## Homo sapiens C16orf96 – Uncharacterized protein C16orf96

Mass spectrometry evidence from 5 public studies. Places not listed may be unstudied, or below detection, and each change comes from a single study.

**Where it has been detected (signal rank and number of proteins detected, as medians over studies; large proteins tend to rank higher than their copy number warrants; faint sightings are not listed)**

* left atrial appendage — rank 1000 of 2200 (1 study)
* MUTZ-3 cells — rank 2900 of 4200 (1 study)
* HepAD38 cells — rank 3000 of 4400 (1 study)

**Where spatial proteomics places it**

* nucleus — NCI-H1975 cells, NCI-H727 cells
* cytosol — NCI-H2009 cells

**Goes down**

* human GSC456 glioblastoma stem cells | YRDC knockdown vs control knockdown, both in high threonine medium | 1.3x (n=4)